Title: Guanidinopropionic acid

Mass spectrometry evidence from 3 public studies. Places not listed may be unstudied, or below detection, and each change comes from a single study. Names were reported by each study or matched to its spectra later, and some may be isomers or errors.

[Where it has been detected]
liver (Mus musculus); 2 studies
urine (Homo sapiens); 1 study
heart (Mus musculus); 1 study

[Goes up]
daytime feeding vs night feeding, collected at ZT23 — liver of adult male C57BL/6 mice — 2.9× (n=3)